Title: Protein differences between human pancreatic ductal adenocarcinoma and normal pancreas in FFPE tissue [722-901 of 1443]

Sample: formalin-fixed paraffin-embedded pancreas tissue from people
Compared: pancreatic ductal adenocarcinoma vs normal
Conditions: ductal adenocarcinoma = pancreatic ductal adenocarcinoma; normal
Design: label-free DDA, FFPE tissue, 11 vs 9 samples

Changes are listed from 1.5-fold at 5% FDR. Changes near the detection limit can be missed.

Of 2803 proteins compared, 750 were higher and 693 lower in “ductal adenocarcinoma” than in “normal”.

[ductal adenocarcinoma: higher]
IGL@, IGL@ protein [Q8N355]; 2.7-fold
LACTB, Serine beta-lactamase-like protein LACTB, mitochondrial [P83111]; 2.7-fold
AGPS, Alkyldihydroxyacetonephosphate synthase, peroxisomal [O00116]; 2.6-fold
SYNE2, Nesprin-2 [Q8WXH0]; 2.6-fold
FLOT2, Flotillin-2 [Q14254]; 2.6-fold
H3BN98, 40S ribosomal protein S15a; 2.6-fold
ETHE1, Persulfide dioxygenase ETHE1, mitochondrial [O95571]; 2.6-fold
CSRP2, Cysteine and glycine-rich protein 2 [Q16527]; 2.6-fold
GOLM1, Golgi membrane protein 1 [Q8NBJ4]; 2.6-fold
VCL, Vinculin [P18206]; 2.6-fold
HPX, Hemopexin [P02790]; 2.6-fold
CAVIN1, Caveolae-associated protein 1 [Q6NZI2]; 2.6-fold
APOA1, Apolipoprotein A-I [P02647]; 2.6-fold
APCS, Serum amyloid P-component [P02743]; 2.6-fold
Q96K68, cDNA FLJ14473 fis, clone MAMMA1001080, highly similar to Homo sapiens SNC73 protein (SNC73) mRNA; 2.5-fold
CYRIB, CYFIP-related Rac1 interactor B [Q9NUQ9]; 2.5-fold
PPP3CA, Protein phosphatase 3 catalytic subunit alpha [Q08209]; 2.5-fold
UBE2I, SUMO-conjugating enzyme UBC9 [P63279]; 2.5-fold
CPNE1, Copine-1 [Q99829]; 2.5-fold
JUP, Junction plakoglobin [P14923]; 2.5-fold
SVIL, Supervillin [O95425]; 2.5-fold
FTH1, Ferritin heavy chain [P02794]; 2.5-fold
SDCBP, Syntenin-1 [O00560]; 2.5-fold
ACTR3, Actin-related protein 3 [P61158]; 2.5-fold
ARPC2, Actin-related protein 2/3 complex subunit 2 [O15144]; 2.5-fold
RCC2, Protein RCC2 [Q9P258]; 2.5-fold
ANXA3, Annexin A3 [P12429]; 2.5-fold
TLN2, Talin-2 [Q9Y4G6]; 2.5-fold
IGHG3, Immunoglobulin heavy constant gamma 3 [P01860]; 2.5-fold
EIF2AK2, Interferon-induced, double-stranded RNA-activated protein kinase [P19525]; 2.5-fold
GUSB, Beta-glucuronidase [P08236]; 2.5-fold
SSH3, Protein phosphatase Slingshot homolog 3 [Q8TE77]; 2.5-fold
VPS26B, Vacuolar protein sorting-associated protein 26B [Q4G0F5]; 2.5-fold
CRIP2, Cysteine-rich protein 2 [P52943]; 2.5-fold
MMS19, MMS19 nucleotide excision repair protein homolog [Q96T76]; 2.5-fold
FABP3, Fatty acid-binding protein, heart [P05413]; 2.4-fold
TPP1, Tripeptidyl-peptidase 1 [O14773]; 2.4-fold
CHD4, Chromodomain-helicase-DNA-binding protein 4 [Q14839]; 2.4-fold
ACTR2, Actin-related protein 2 [P61160]; 2.4-fold
SQSTM1, Sequestosome-1 [Q13501]; 2.4-fold
PFN1, Profilin-1 [P07737]; 2.4-fold
GAPDH, Glyceraldehyde-3-phosphate dehydrogenase [P04406]; 2.4-fold
SERPIND1, Heparin cofactor 2 [P05546]; 2.4-fold
HTATIP2, Protein HTATIP2 [Q9BUP3]; 2.4-fold
AP2A1, AP-2 complex subunit alpha-1 [O95782]; 2.4-fold
GALNT3, Polypeptide N-acetylgalactosaminyltransferase 3 [Q14435]; 2.4-fold
TMEM43, Transmembrane protein 43 [Q9BTV4]; 2.4-fold
TXNRD1, Thioredoxin reductase 1, cytoplasmic [Q16881]; 2.4-fold
COL6A3, Collagen alpha-3(VI) chain [P12111]; 2.4-fold
ELOB, Elongin-B [Q15370]; 2.4-fold
ARHGAP1, Rho GTPase-activating protein 1 [Q07960]; 2.4-fold
GRB2, Growth factor receptor-bound protein 2 [P62993]; 2.4-fold
EHHADH, Peroxisomal bifunctional enzyme [Q08426]; 2.4-fold
TUBB6, Tubulin beta-6 chain [Q9BUF5]; 2.4-fold
ACTB, Actin, cytoplasmic 1 [P60709]; 2.4-fold
GSS, Glutathione synthetase [P48637]; 2.4-fold
ITGA1, Integrin alpha-1 [P56199]; 2.4-fold
ALDOA, Fructose-bisphosphate aldolase A [P04075]; 2.4-fold
HEL-214, Epididymis luminal protein 214 [V9HW68]; 2.4-fold
ARPC4, Actin-related protein 2/3 complex subunit 4 [P59998]; 2.4-fold
TPM3, Tropomyosin alpha-3 chain [P06753]; 2.4-fold
ENO1, Alpha-enolase [P06733]; 2.4-fold
PICALM, Phosphatidylinositol-binding clathrin assembly protein [Q13492]; 2.3-fold
KPNA4, Importin subunit alpha-3 [O00629]; 2.3-fold
WDFY1, WD repeat and FYVE domain-containing protein 1 [Q8IWB7]; 2.3-fold
SLC3A2, Amino acid transporter heavy chain SLC3A2 [P08195]; 2.3-fold
SAE1, SUMO-activating enzyme subunit 1 [Q9UBE0]; 2.3-fold
TNFAIP8, Tumor necrosis factor alpha-induced protein 8 [O95379]; 2.3-fold
CKAP5, Cytoskeleton-associated protein 5 [Q14008]; 2.3-fold
CFL1, Cofilin-1 [P23528]; 2.3-fold
SUN2, SUN domain-containing protein 2 [Q9UH99]; 2.3-fold
GGT5, Glutathione hydrolase 5 proenzyme [P36269]; 2.3-fold
PEX11B, Peroxisomal membrane protein 11B [O96011]; 2.3-fold
KPNA3, Importin subunit alpha-4 [O00505]; 2.3-fold
H3C15, Histone H3.2 [Q71DI3]; 2.3-fold
RTN4, Reticulon-4 [Q9NQC3]; 2.3-fold
CSTB, Cystatin-B [P04080]; 2.3-fold
GC, Vitamin D-binding protein [P02774]; 2.3-fold
PXN, Paxillin [P49023]; 2.3-fold
SLC25A24, Mitochondrial adenyl nucleotide antiporter SLC25A24 [Q6NUK1]; 2.3-fold
LRRFIP1, Leucine-rich repeat flightless-interacting protein 1 [Q32MZ4]; 2.3-fold
PTPN1, Tyrosine-protein phosphatase non-receptor type 1 [P18031]; 2.3-fold
SERPINC1, Antithrombin-III [P01008]; 2.3-fold
TNKS1BP1, 182 kDa tankyrase-1-binding protein [Q9C0C2]; 2.3-fold
RALA, Ras-related protein Ral-A [P11233]; 2.3-fold
COL6A2, Collagen alpha-2(VI) chain [P12110]; 2.3-fold
ILK, Scaffold protein ILK [Q13418]; 2.3-fold
RRAGC/RRAGD, Ras-related GTP-binding protein C [Q9HB90]; 2.2-fold
CTBP2, C-terminal-binding protein 2 [P56545]; 2.2-fold
MAN2C1, Alpha-mannosidase 2C1 [Q9NTJ4]; 2.2-fold

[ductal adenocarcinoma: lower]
TMED2, Transmembrane emp24 domain-containing protein 2 [Q15363]; 2.6-fold
PGRMC2, Membrane-associated progesterone receptor component 2 [O15173]; 2.6-fold
RPSA, Small ribosomal subunit protein uS2 [P08865]; 2.6-fold
SARS1, Serine--tRNA ligase, cytoplasmic [P49591]; 2.6-fold
CALR, Calreticulin [P27797]; 2.6-fold
EEF1B2, Elongation factor 1-beta [P24534]; 2.6-fold
RPL29, Large ribosomal subunit protein eL29 [P47914]; 2.6-fold
EEF1G, Elongation factor 1-gamma [P26641]; 2.6-fold
SUCLG2, Succinate--CoA ligase [GDP-forming] subunit beta, mitochondrial [Q96I99]; 2.6-fold
TMED9, Transmembrane emp24 domain-containing protein 9 [Q9BVK6]; 2.6-fold
NIPSNAP2, Protein NipSnap homolog 2 [O75323]; 2.6-fold
GCLC, Glutamate--cysteine ligase catalytic subunit [P48506]; 2.6-fold
SCFD1, Sec1 family domain-containing protein 1 [Q8WVM8]; 2.5-fold
SAR1B, Small COPII coat GTPase SAR1B [Q9Y6B6]; 2.5-fold
RACK1, Small ribosomal subunit protein RACK1 [P63244]; 2.5-fold
RPS18, Small ribosomal subunit protein uS13 [P62269]; 2.5-fold
HAAO, 3-hydroxyanthranilate 3,4-dioxygenase [P46952]; 2.5-fold
NDUFC2/NDUFC2-KCTD14, NADH dehydrogenase [ubiquinone] 1 subunit C2 [O95298]; 2.5-fold
DECR1, 2,4-dienoyl-CoA reductase [(3E)-enoyl-CoA-producing], mitochondrial [Q16698]; 2.5-fold
SEC22B, Vesicle-trafficking protein SEC22b [O75396]; 2.5-fold
AHCYL1, S-adenosylhomocysteine hydrolase-like protein 1 [O43865]; 2.5-fold
ACAD9, Complex I assembly factor ACAD9, mitochondrial [Q9H845]; 2.5-fold
TMEM41B, Transmembrane protein 41B [Q5BJD5]; 2.5-fold
CARS1, Cysteine--tRNA ligase, cytoplasmic [P49589]; 2.5-fold
HSD17B12, Very-long-chain 3-oxoacyl-CoA reductase [Q53GQ0]; 2.5-fold
MOGS, Mannosyl-oligosaccharide glucosidase [Q13724]; 2.5-fold
LIG3, DNA ligase 3 [P49916]; 2.5-fold
GLS, Glutaminase kidney isoform, mitochondrial [O94925]; 2.4-fold
RUSF1, RUS family member 1 [Q96GQ5]; 2.4-fold
SUCLG1, Succinate--CoA ligase [ADP/GDP-forming] subunit alpha, mitochondrial [P53597]; 2.4-fold
SEC24D, Protein transport protein Sec24D [O94855]; 2.4-fold
MPDU1, Mannose-P-dolichol utilization defect 1 protein [J3QS48]; 2.4-fold
DHRS4, Dehydrogenase/reductase SDR family member 4 [Q9BTZ2]; 2.4-fold
ECI1, Enoyl-CoA delta isomerase 1, mitochondrial [P42126]; 2.4-fold
ARSA, Arylsulfatase A [P15289]; 2.4-fold
RPL38, Large ribosomal subunit protein eL38 [P63173]; 2.4-fold
YBX3, Y-box-binding protein 3 [P16989]; 2.4-fold
ABHD14B, Putative protein-lysine deacylase ABHD14B [Q96IU4]; 2.4-fold
ANXA4, Annexin A4 [P09525]; 2.4-fold
SLC39A7, Zinc transporter SLC39A7 [Q92504]; 2.4-fold
EIF5A/EIF5AL1, Eukaryotic translation initiation factor 5A-1 [P63241]; 2.4-fold
PRXL2A, Peroxiredoxin-like 2A [Q9BRX8]; 2.3-fold
TARS1, Threonine--tRNA ligase 1, cytoplasmic [P26639]; 2.3-fold
PAPSS2, Bifunctional 3'-phosphoadenosine 5'-phosphosulfate synthase 2 [O95340]; 2.3-fold
MARS1, Methionine--tRNA ligase, cytoplasmic [P56192]; 2.3-fold
NHLRC2, NHL repeat-containing protein 2 [Q8NBF2]; 2.3-fold
SEC62, Translocation protein SEC62 [Q99442]; 2.3-fold
AARSD1, Alanyl-tRNA editing protein Aarsd1 [Q9BTE6]; 2.3-fold
ACOT13, Acyl-coenzyme A thioesterase 13 [Q9NPJ3]; 2.3-fold
LARS1, Leucine--tRNA ligase, cytoplasmic [Q9P2J5]; 2.3-fold
NDUFS8, NADH dehydrogenase [ubiquinone] iron-sulfur protein 8, mitochondrial [O00217]; 2.3-fold
PPP2R1B, Serine/threonine-protein phosphatase 2A 65 kDa regulatory subunit A beta isoform [P30154]; 2.3-fold
EEF2, Elongation factor 2 [P13639]; 2.3-fold
NIT1, Deaminated glutathione amidase [Q86X76]; 2.3-fold
TM9SF2, Transmembrane 9 superfamily member 2 [Q99805]; 2.3-fold
NDUFA7, NADH dehydrogenase [ubiquinone] 1 alpha subcomplex subunit 7 [O95182]; 2.2-fold
PTER, N-acetyltaurine hydrolase [Q96BW5]; 2.2-fold
GMDS, GDP-mannose 4,6 dehydratase [O60547]; 2.2-fold
KRT18, Keratin, type I cytoskeletal 18 [P05783]; 2.2-fold
EIF2B5, Translation initiation factor eIF2B subunit epsilon [Q13144]; 2.2-fold
USO1, General vesicular transport factor p115 [O60763]; 2.2-fold
EIF2B2, Translation initiation factor eIF2B subunit beta [P49770]; 2.2-fold
TMED4, Transmembrane emp24 domain-containing protein 4 [Q7Z7H5]; 2.2-fold
KYAT3, Kynurenine--oxoglutarate transaminase 3 [Q6YP21]; 2.2-fold
COX7A2, Cytochrome c oxidase subunit 7A2, mitochondrial [P14406]; 2.2-fold
ISYNA1, Inositol-3-phosphate synthase 1 [Q9NPH2]; 2.2-fold
FBXO2, F-box only protein 2 [Q9UK22]; 2.2-fold
RIDA, 2-iminobutanoate/2-iminopropanoate deaminase [P52758]; 2.2-fold
PSMB6, Proteasome subunit beta type-6 [P28072]; 2.2-fold
MTHFS, 5-formyltetrahydrofolate cyclo-ligase [P49914]; 2.2-fold
CIRBP, Cold-inducible RNA-binding protein [Q14011]; 2.2-fold
ATP2A3, Sarcoplasmic/endoplasmic reticulum calcium ATPase 3 [Q93084]; 2.2-fold
NDUFS6, NADH dehydrogenase [ubiquinone] iron-sulfur protein 6, mitochondrial [O75380]; 2.2-fold
PARP1, Poly [ADP-ribose] polymerase 1 [P09874]; 2.2-fold
SURF4, Surfeit locus protein 4 [O15260]; 2.2-fold
ALDH7A1, Alpha-aminoadipic semialdehyde dehydrogenase [P49419]; 2.1-fold
MMUT, Methylmalonyl-CoA mutase, mitochondrial [P22033]; 2.1-fold
TMED5, Transmembrane emp24 domain-containing protein 5 [Q9Y3A6]; 2.1-fold
IVD, Isovaleryl-CoA dehydrogenase, mitochondrial [P26440]; 2.1-fold
RDX, Radixin [P35241]; 2.1-fold
DLD, Dihydrolipoyl dehydrogenase, mitochondrial [P09622]; 2.1-fold
NANS, N-acetylneuraminate-9-phosphate synthase [Q9NR45]; 2.1-fold
ALAD, Delta-aminolevulinic acid dehydratase [P13716]; 2.1-fold
MAN2A1, Alpha-mannosidase 2 [Q16706]; 2.1-fold
HADH, Hydroxyacyl-coenzyme A dehydrogenase, mitochondrial [Q16836]; 2.1-fold
NARS1, Asparagine--tRNA ligase, cytoplasmic [O43776]; 2.1-fold
NDUFB4, NADH dehydrogenase [ubiquinone] 1 beta subcomplex subunit 4 [O95168]; 2.1-fold
EIF2A, Eukaryotic translation initiation factor 2A [Q9BY44]; 2.1-fold
MYDGF, Myeloid-derived growth factor [Q969H8]; 2.1-fold
MAOA, Amine oxidase [flavin-containing] A [P21397]; 2.1-fold